# Coumaroylquinic acid

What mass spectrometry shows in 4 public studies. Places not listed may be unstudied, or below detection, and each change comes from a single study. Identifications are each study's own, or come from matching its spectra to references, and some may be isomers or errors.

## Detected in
edible part (Daucus carota)	1 study
urine (Homo sapiens)	1 study
edible part (Lactuca sativa)	1 study
edible part (Malus domestica)	1 study
cecal contents (Mus musculus)	1 study
cecal contents (Mus musculus with Clostridioides difficile)	1 study
edible part (Pyrus communis)	1 study
edible part (Solanum lycopersicum)	1 study
feces (microbial community with Homo sapiens)	1 study

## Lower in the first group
30 h after C. difficile challenge vs before challenge — cecal content of cefoperazone-treated adult C57BL/6 mice — 2.9× (n=7)